Methanococcus maripaludis tal – Probable transaldolase [Q6LXP1]

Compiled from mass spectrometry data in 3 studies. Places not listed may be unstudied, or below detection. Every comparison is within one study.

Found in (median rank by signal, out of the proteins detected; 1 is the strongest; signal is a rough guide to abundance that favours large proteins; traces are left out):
cultured cells; rank 150 of 730 (3 studies, 110 to 180)
cultured cells (Methanococcus maripaludis with Desulfovibrio vulgaris); rank 580 of 3000 (1 study)

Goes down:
syntrophic coculture of Methanococcus maripaludis and Desulfovibrio vulgaris | HR2 coculture sample 300 vs ancestral coculture | 1.8-fold (n=5)
syntrophic coculture of Methanococcus maripaludis and Desulfovibrio vulgaris | HR2 coculture sample 1000 vs ancestral coculture | 5.7-fold (n=5)